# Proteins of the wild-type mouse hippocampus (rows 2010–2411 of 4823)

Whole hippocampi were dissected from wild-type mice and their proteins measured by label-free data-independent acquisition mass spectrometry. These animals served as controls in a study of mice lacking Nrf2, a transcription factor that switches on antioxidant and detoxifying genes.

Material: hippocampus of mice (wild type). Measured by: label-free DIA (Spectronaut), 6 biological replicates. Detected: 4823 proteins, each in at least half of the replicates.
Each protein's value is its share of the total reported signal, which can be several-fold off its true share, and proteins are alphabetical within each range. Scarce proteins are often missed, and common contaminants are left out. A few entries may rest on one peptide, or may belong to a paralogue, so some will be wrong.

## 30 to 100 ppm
Gene name,Protein
Abhd11,sn-1-specific diacylglycerol lipase ABHD11
Abhd14b,Putative protein-lysine deacylase ABHD14B
Abr,Active breakpoint cluster region-related protein
Acox1,Peroxisomal acyl-coenzyme A oxidase 1
Afg2b,ATPase family gene 2 protein homolog B
Akt3,RAC-gamma serine/threonine-protein kinase
Als2,Alsin
Alyref/Alyref2,THO complex subunit 4
Atp2a2,Sarcoplasmic/endoplasmic reticulum calcium ATPase 2
Atp2c1,Calcium-transporting ATPase type 2C member 1
Atpaf1,ATP synthase mitochondrial F1 complex assembly factor 1
Bcat2,"Branched-chain-amino-acid aminotransferase, mitochondrial"
Bltp3b,Bridge-like lipid transfer protein family member 3B
Bola1,BolA-like protein 1
Capn1,Calpain-1 catalytic subunit
Cdkl5,Cyclin-dependent kinase-like 5
Ciapin1,Anamorsin
Cmbl,Carboxymethylenebutenolidase homolog
Comt,Catechol O-methyltransferase
Copz1,Coatomer subunit zeta-1
Coq6,"Ubiquinone biosynthesis monooxygenase COQ6, mitochondrial"
Coq7,"NADPH-dependent 3-demethoxyubiquinone 3-hydroxylase, mitochondrial"
Cpox,"Oxygen-dependent coproporphyrinogen-III oxidase, mitochondrial"
Cuta,Protein CutA
Cygb,Cytoglobin
Dazap1,DAZ-associated protein 1
Ddx19a,ATP-dependent RNA helicase DDX19A
Dgke,Diacylglycerol kinase epsilon
Diaph1,Protein diaphanous homolog 1
Dmd,Dystrophin
Dnm2,Dynamin-2
Ech1,"Delta(3,5)-Delta(2,4)-dienoyl-CoA isomerase, mitochondrial"
Eif2a,Eukaryotic translation initiation factor 2A
Elp3,Elongator complex protein 3
Eml1,Echinoderm microtubule-associated protein-like 1
Entpd2,Ectonucleoside triphosphate diphosphohydrolase 2
Ephx1,Epoxide hydrolase 1
Fgfr1/Fgfr3,Fibroblast growth factor receptor 1
Fkbp1b,Peptidyl-prolyl cis-trans isomerase FKBP1B
Fxr1,RNA-binding protein FXR1
Gabrg2,Gamma-aminobutyric acid receptor subunit gamma-2
Gamt,Guanidinoacetate N-methyltransferase
Gldc,"Glycine dehydrogenase (decarboxylating), mitochondrial"
Gmds,"GDP-mannose 4,6 dehydratase"
Gmppa,Mannose-1-phosphate guanylyltransferase regulatory subunit alpha
Gstz1,Maleylacetoacetate isomerase
Hapln2,Hyaluronan and proteoglycan link protein 2
Hectd1,E3 ubiquitin-protein ligase HECTD1
Hid1,Protein HID1
Hsdl1,Inactive hydroxysteroid dehydrogenase-like protein 1
Hsdl2,Hydroxysteroid dehydrogenase-like protein 2
Htra2,"Serine protease HTRA2, mitochondrial"
Isoc2a,Isochorismatase domain-containing protein 2A
Jpt1,Jupiter microtubule associated homolog 1
Kif3c,Kinesin-like protein KIF3C
Lnpk,Endoplasmic reticulum junction formation protein lunapark
Lrrc8a,Volume-regulated anion channel subunit LRRC8A
Lrrtm1,Leucine-rich repeat transmembrane neuronal protein 1
Luzp1,Leucine zipper protein 1
Micu1,"Calcium uptake protein 1, mitochondrial"
Mtap,S-methyl-5'-thioadenosine phosphorylase
Naa35,"N-alpha-acetyltransferase 35, NatC auxiliary subunit"
Naga,Alpha-N-acetylgalactosaminidase
Nipsnap3b,Protein NipSnap homolog 3B
Nova2,RNA-binding protein Nova-2
Nploc4,Nuclear protein localization protein 4 homolog
Osbpl1a,Oxysterol-binding protein-related protein 1
Oxsr1,Serine/threonine-protein kinase OSR1
Pakap,PALM2-AKAP2 fusion protein
Palmd,Palmdelphin
Pcbp2,Poly(rC)-binding protein 2
Pef1,Peflin
Pgrmc2,Membrane-associated progesterone receptor component 2
Pgs1,"CDP-diacylglycerol--glycerol-3-phosphate 3-phosphatidyltransferase, mitochondrial"
Phaf1,Phagosome assembly factor 1
Phf5a,PHD finger-like domain-containing protein 5A
Pnn,Pinin
Ppil1,Peptidyl-prolyl cis-trans isomerase-like 1
Ppm1b,Protein phosphatase 1B
Ppp1r12c,Protein phosphatase 1 regulatory subunit 12C
Prex1,"Phosphatidylinositol 3,4,5-trisphosphate-dependent Rac exchanger 1 protein"
Prkra,Interferon-inducible double-stranded RNA-dependent protein kinase activator A
Prodh,"Proline dehydrogenase 1, mitochondrial"
Prps2,Ribose-phosphate pyrophosphokinase 2
Pten,"Phosphatidylinositol 3,4,5-trisphosphate 3-phosphatase and dual-specificity protein phosphatase PTEN"
Ptprn,Receptor-type tyrosine-protein phosphatase-like N
Ranbp2,E3 SUMO-protein ligase RanBP2
Ric8a,Chaperone Ric-8A
Rpl19,Large ribosomal subunit protein eL19
Rpl38,Large ribosomal subunit protein eL38
Rpl39,Large ribosomal subunit protein eL39
Rps23,Small ribosomal subunit protein uS12
Rps29,Small ribosomal subunit protein uS14
Slc16a1,Monocarboxylate transporter 1
Slc25a10,Mitochondrial dicarboxylate carrier
Slc25a18,Mitochondrial glutamate carrier 2
Slc25a27,Mitochondrial uncoupling protein 4
Slc27a1,Long-chain fatty acid transport protein 1
Slc7a5,Large neutral amino acids transporter small subunit 1
Sncg,Gamma-synuclein
Snrpe,Small nuclear ribonucleoprotein E
Srp54,Signal recognition particle subunit SRP54
Srsf5,Serine/arginine-rich splicing factor 5
Sst,Somatostatin
Stk24,Serine/threonine-protein kinase 24
Surf4,Surfeit locus protein 4
Syt2,Synaptotagmin-2
Tigar,"Fructose-2,6-bisphosphatase TIGAR"
Tpm2,Tropomyosin beta chain
Traf3,TNF receptor-associated factor 3
Trappc11,Trafficking protein particle complex subunit 11
Tubb4b,Tubulin beta-4B chain
Txndc5,Thioredoxin domain-containing protein 5
U2af2,Splicing factor U2AF 65 kDa subunit
Ube2d3,Ubiquitin-conjugating enzyme E2 D3
Ube4a,Ubiquitin conjugation factor E4 A
Ubl5,Ubiquitin-like protein 5
Usp10,Ubiquitin carboxyl-terminal hydrolase 10
Vma21,Vacuolar ATPase assembly integral membrane protein Vma21
Wdr77,Methylosome protein WDR77
Wdr91,WD repeat-containing protein 91
Yjefn3,YjeF N-terminal domain-containing protein 3
Zfyve1,Zinc finger FYVE domain-containing protein 1

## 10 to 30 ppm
Symbol,Description
Aamdc,Mth938 domain-containing protein
Abhd10,"Palmitoyl-protein thioesterase ABHD10, mitochondrial"
Abhd12,Lysophosphatidylserine lipase ABHD12
Acbd6,Acyl-CoA-binding domain-containing protein 6
Acp6,Lysophosphatidic acid phosphatase type 6
Acsl3,Fatty acid CoA ligase Acsl3
Add2,Beta-adducin
Agap1,"Arf-GAP with GTPase, ANK repeat and PH domain-containing protein 1"
Agfg2,Arf-GAP domain and FG repeat-containing protein 2
Ago2,Protein argonaute-2
Agps,"Alkyldihydroxyacetonephosphate synthase, peroxisomal"
Akr1b8,Aldose reductase-related protein 2
Ankrd63,Ankyrin repeat domain-containing protein 63
Anks1b,Ankyrin repeat and sterile alpha motif domain-containing protein 1B
Anxa4,Annexin A4
Ap3s2,AP-3 complex subunit sigma-2
Apoa2,Apolipoprotein A-II
Arf4,ADP-ribosylation factor 4
Arfgef1,Brefeldin A-inhibited guanine nucleotide-exchange protein 1
Arl2,ADP-ribosylation factor-like protein 2
Arl8a,ADP-ribosylation factor-like protein 8A
Armc6,Armadillo repeat-containing protein 6
Atp6ap2,Renin receptor
Atp9a,Probable phospholipid-transporting ATPase IIA
Bag4,BAG family molecular chaperone regulator 4
Banf1,Barrier-to-autointegration factor
Bax,Apoptosis regulator BAX
Bcas3,BCAS3 microtubule associated cell migration factor
Bpgm,Bisphosphoglycerate mutase
Camsap2,Calmodulin-regulated spectrin-associated protein 2
Ccdc47,PAT complex subunit CCDC47
Ccdc92,Coiled-coil domain-containing protein 92
Cck,Cholecystokinin
Cct6b,T-complex protein 1 subunit zeta-2
Cd82,CD82 antigen
Cdc42ep4,Cdc42 effector protein 4
Cdip1,Cell death-inducing p53-target protein 1
Ces1c,Carboxylesterase 1C
Cfap36,Cilia- and flagella-associated protein 36
Cfap418,Cilia- and flagella-associated protein 418
Cherp,Calcium homeostasis endoplasmic reticulum protein
Chkb,Choline/ethanolamine kinase
Chm,Rab proteins geranylgeranyltransferase component A 1
Chmp3,Charged multivesicular body protein 3
Chmp6,Charged multivesicular body protein 6
Clmn,Calmin
Clpb,Mitochondrial disaggregase
Cmc1,COX assembly mitochondrial protein homolog
Coa3,"Cytochrome c oxidase assembly factor 3 homolog, mitochondrial"
Coa7,Cytochrome c oxidase assembly factor 7
Commd3,COMM domain-containing protein 3
Copg1,Coatomer subunit gamma-1
Copg2,Coatomer subunit gamma-2
Coq5,"2-methoxy-6-polyprenyl-1,4-benzoquinol methylase, mitochondrial"
Coq8a,"Atypical kinase COQ8A, mitochondrial"
Creld1,Protein disulfide isomerase Creld1
Cstf2,Cleavage stimulation factor subunit 2
Ctsz,Cathepsin Z
Cyb5a,Cytochrome b5
Cyth2,Cytohesin-2
Dad1,Dolichyl-diphosphooligosaccharide--protein glycosyltransferase subunit DAD1
Dars2,"Aspartate--tRNA ligase, mitochondrial"
Dcaf7,DDB1- and CUL4-associated factor 7
Dctn5,Dynactin subunit 5
Dek,Protein DEK
Dhodh,"Dihydroorotate dehydrogenase (quinone), mitochondrial"
Dkk3,Dickkopf-related protein 3
Dnajb11,DnaJ homolog subfamily B member 11
Dnajb4,DnaJ homolog subfamily B member 4
Dock10,Dedicator of cytokinesis protein 10
Dtx3,Probable E3 ubiquitin-protein ligase DTX3
Dynlt3,Dynein light chain Tctex-type 3
Ecpas,Proteasome adapter and scaffold protein ECM29
Efr3a,Protein EFR3 homolog A
Ehd4,EH domain-containing protein 4
Eif3h,Eukaryotic translation initiation factor 3 subunit H
Eif6,Eukaryotic translation initiation factor 6
Elavl2,ELAV-like protein 2
Emb,Embigin
Emc1,ER membrane protein complex subunit 1
Ephb2,Ephrin type-B receptor 2
Erc1,ELKS/Rab6-interacting/CAST family member 1
Evl,Ena/VASP-like protein
Exosc4,Exosome complex component RRP41
Fam169a,Soluble lamin-associated protein of 75 kDa
Fbl,rRNA 2'-O-methyltransferase fibrillarin
Fbxo22,F-box only protein 22
Fgf1,Fibroblast growth factor 1
Flii,Protein flightless-1 homolog
Flnb,Filamin-B
Gatad2b,Transcriptional repressor p66-beta
Gfpt1,Glutamine--fructose-6-phosphate aminotransferase [isomerizing] 1
Gga3,ADP-ribosylation factor-binding protein GGA3
Ggps1,Geranylgeranyl pyrophosphate synthase
Gnb5,Guanine nucleotide-binding protein subunit beta-5
Gng10,Guanine nucleotide-binding protein G(I)/G(S)/G(O) subunit gamma-10
Gng5,Guanine nucleotide-binding protein G(I)/G(S)/G(O) subunit gamma-5
Gnpda2,Glucosamine-6-phosphate deaminase 2
Golga3,Golgin subfamily A member 3
GOLGA7B,Golgin subfamily A member 7B
Gprc5b,G-protein coupled receptor family C group 5 member B
Gpt2,Alanine aminotransferase 2
Gpx1,Glutathione peroxidase 1
H1-0,Histone H1.0
Habp4,Intracellular hyaluronan-binding protein 4
Hcn2,Potassium/sodium hyperpolarization-activated cyclic nucleotide-gated channel 2
Hdac6,Protein deacetylase HDAC6
Hectd3,E3 ubiquitin-protein ligase HECTD3
Hnrnpul1,Heterogeneous nuclear ribonucleoprotein U-like protein 1
Hp1bp3,Heterochromatin protein 1-binding protein 3
Htt,Huntingtin
Iba57,"Iron-sulfur cluster assembly factor IBA57, mitochondrial"
Igsf21,Immunoglobulin superfamily member 21
Inpp5a,Inositol polyphosphate-5-phosphatase A
Isca2,"Iron-sulfur cluster assembly 2 homolog, mitochondrial"
Itfg1,T-cell immunomodulatory protein
Itsn1,Intersectin-1
Katnb1,Katanin p80 WD40 repeat-containing subunit B1
Kcnd2,A-type voltage-gated potassium channel KCND2
Kifap3,Kinesin-associated protein 3
Kit,Mast/stem cell growth factor receptor Kit
Lcp1,Plastin-2
Limd2,LIM domain-containing protein 2
Lman1,Protein ERGIC-53
Lsm6,U6 snRNA-associated Sm-like protein LSm6
Lsm8,U6 snRNA-associated Sm-like protein LSm8
Luc7l2,Putative RNA-binding protein Luc7-like 2
Lysmd1,LysM and putative peptidoglycan-binding domain-containing protein 1
Metap1,Methionine aminopeptidase 1
Mfn2,Mitofusin-2
Mix23,Protein MIX23
Mlec,Malectin
Mlst8,Target of rapamycin complex subunit LST8
Mrpl45,Large ribosomal subunit protein mL45
Mrps23,Small ribosomal subunit protein mS23
Msrb2,"Methionine-R-sulfoxide reductase B2, mitochondrial"
mt-Nd3,NADH-ubiquinone oxidoreductase chain 3
Mt1,Metallothionein-1
Mtdh,Protein LYRIC
Mtmr2,"Phosphatidylinositol-3,5-bisphosphate 3-phosphatase MTMR2"
Mtmr7,Phosphatidylinositol-3-phosphate phosphatase MTMR7
Mtnd4,NADH-ubiquinone oxidoreductase chain 4
Nck1,SH2/SH3 adapter protein Nck1
Ncs1,Neuronal calcium sensor 1
Ndel1,Nuclear distribution protein nudE-like 1
Necab1,N-terminal EF-hand calcium-binding protein 1
Necab2,N-terminal EF-hand calcium-binding protein 2
Nenf,Neudesin
Nid2,Nidogen-2
Nmt2,Glycylpeptide N-tetradecanoyltransferase 2
Nop58,Nucleolar protein 58
Nrbp2,Nuclear receptor-binding protein 2
Nrcam,Neuronal cell adhesion molecule
Nrp1,Neuropilin-1
Nucks1,Nuclear ubiquitous casein and cyclin-dependent kinase substrate 1
Nudt5,ADP-sugar pyrophosphatase
Numb,Protein numb homolog
Nup88,Nuclear pore complex protein Nup88
Nup93,Nuclear pore complex protein Nup93
Ociad1,OCIA domain-containing protein 1
Opalin,Opalin
Osbp,Oxysterol-binding protein 1
Osbpl2,Oxysterol-binding protein-related protein 2
Osgep,tRNA N6-adenosine threonylcarbamoyltransferase
Pam,Peptidyl-glycine alpha-amidating monooxygenase
Papss1,Bifunctional 3'-phosphoadenosine 5'-phosphosulfate synthase 1
Pcnp,PEST proteolytic signal-containing nuclear protein
Pde6d,"Retinal rod rhodopsin-sensitive cGMP 3',5'-cyclic phosphodiesterase subunit delta"
Pgam2,Phosphoglycerate mutase 2
Phf24,PHD finger protein 24
Pick1,PRKCA-binding protein
Pik3c3,Phosphatidylinositol 3-kinase catalytic subunit type 3
Pitpnb,Phosphatidylinositol transfer protein beta isoform
Pkia,cAMP-dependent protein kinase inhibitor alpha
Plcxd3,PI-PLC X domain-containing protein 3
Pmm2,Phosphomannomutase 2
Poldip2,Polymerase delta-interacting protein 2
Ppat,Amidophosphoribosyltransferase
Ppp1r2,Protein phosphatase inhibitor 2
Ppp2r5b,Serine/threonine-protein phosphatase 2A 56 kDa regulatory subunit beta isoform
Pptc7,Protein phosphatase PTC7 homolog
Psd,PH and SEC7 domain-containing protein 1
Psme2,Proteasome activator complex subunit 2
Rab23,Ras-related protein Rab-23
Rab9b,Ras-related protein Rab-9B
Rabgef1,Rab5 GDP/GTP exchange factor
Rabggtb,Geranylgeranyl transferase type-2 subunit beta
Rac3,Ras-related C3 botulinum toxin substrate 3
Rae1,mRNA export factor
Raly,RNA-binding protein Raly
Rbm25,RNA-binding protein 25
Rexo2,"Oligoribonuclease, mitochondrial"
Rftn2,Raftlin-2
Rgs12,Regulator of G-protein signaling 12
Rgs17,Regulator of G-protein signaling 17
Rims1,Regulating synaptic membrane exocytosis protein 1
Ripor1,Rho family-interacting cell polarization regulator 1
Rmdn1,Regulator of microtubule dynamics protein 1
Rp1,Oxygen-regulated protein 1
Rrbp1,Ribosome-binding protein 1
Rtn4,Reticulon-4
Rtn4ip1,"NAD(P)H oxidoreductase RTN4IP1, mitochondrial"
S100a13,Protein S100-A13
Sap25,Histone deacetylase complex subunit SAP25
Scamp4,Secretory carrier-associated membrane protein 4
Scarb2,Lysosome membrane protein 2
Scfd1,Sec1 family domain-containing protein 1
Sec16a,Protein transport protein Sec16A
Sec23b,Protein transport protein Sec23B
Sema7a,Semaphorin-7A
Sh3bp1,SH3 domain-binding protein 1
Shank2,SH3 and multiple ankyrin repeat domains protein 2
Slc25a20,Mitochondrial carnitine/acylcarnitine carrier protein
Slc25a51,Mitochondrial nicotinamide adenine dinucleotide transporter SLC25A51
Slc44a1,Choline transporter-like protein 1
Slc4a4,Electrogenic sodium bicarbonate cotransporter 1
Smc1a,Structural maintenance of chromosomes protein 1A
Smdt1,"Essential MCU regulator, mitochondrial"
Snap47,Synaptosomal-associated protein 47
Snrnp70,U1 small nuclear ribonucleoprotein 70 kDa
Snrpf,Small nuclear ribonucleoprotein F
Son,Protein SON
Sorbs1,Sorbin and SH3 domain-containing protein 1
Spock2,Testican-2
Sqor,"Sulfide:quinone oxidoreductase, mitochondrial"
Sqstm1,Sequestosome-1
Srp68,Signal recognition particle subunit SRP68
Ssr1,Translocon-associated protein subunit alpha
Stambp,STAM-binding protein
Svip,Small VCP/p97-interacting protein
Syt17,Synaptotagmin-17
Syt5,Synaptotagmin-5
Tars2,"Threonine--tRNA ligase, mitochondrial"
Tbc1d15,TBC1 domain family member 15
Tbc1d17,TBC1 domain family member 17
Tbc1d23,TBC1 domain family member 23
Tbc1d9b,TBC1 domain family member 9B
Tbcc,Tubulin-specific chaperone C
Tbcel,Tubulin-specific chaperone cofactor E-like protein
Tceal5,Transcription elongation factor A protein-like 5
Tecr,Very-long-chain enoyl-CoA reductase
Tesc,Calcineurin B homologous protein 3
Tgm2,Protein-glutamine gamma-glutamyltransferase 2
Thrap3,Thyroid hormone receptor-associated protein 3
Thtpa,Thiamine-triphosphatase
Tial1,Nucleolysin TIAR
Tjp2,Tight junction protein 2
Tmed9,Transmembrane emp24 domain-containing protein 9
Tmem263,Transmembrane protein 263
Tmod1,Tropomodulin-1
Tnik,Traf2 and NCK-interacting protein kinase
Tomm34,Mitochondrial import receptor subunit TOM34
Tomm40l,Mitochondrial import receptor subunit TOM40B
Tra2a,Transformer-2 protein homolog alpha
Trappc2l,Trafficking protein particle complex subunit 2-like protein
Trappc5,Trafficking protein particle complex subunit 5
Trappc6b,Trafficking protein particle complex subunit 6B
Trim28,Transcription intermediary factor 1-beta
Trnt1,"CCA tRNA nucleotidyltransferase 1, mitochondrial"
Tsnax,Translin-associated protein X
Tuba8,Tubulin alpha-8 chain
Tubgcp2,Gamma-tubulin complex component 2
Txndc12,Thioredoxin domain-containing protein 12
Ube3c,Ubiquitin-protein ligase E3C
Uckl1,Uridine-cytidine kinase-like 1
Ufsp2,Ufm1-specific protease 2
Uqcc2,Ubiquinol-cytochrome c reductase complex assembly factor 2
Urod,Uroporphyrinogen decarboxylase
Uros,Uroporphyrinogen-III synthase
Usp32,Ubiquitin carboxyl-terminal hydrolase 32
Usp4,Ubiquitin carboxyl-terminal hydrolase 4
Vac14,Protein VAC14 homolog
Vps25,Vacuolar protein-sorting-associated protein 25
Vps51,Vacuolar protein sorting-associated protein 51 homolog
Wbp2,WW domain-binding protein 2
Wdr82,WD repeat-containing protein 82
Zfr,Zinc finger RNA-binding protein
Znf326,DBIRD complex subunit ZNF326
Zwint,Outer kinetochore KNL1 complex subunit ZWINT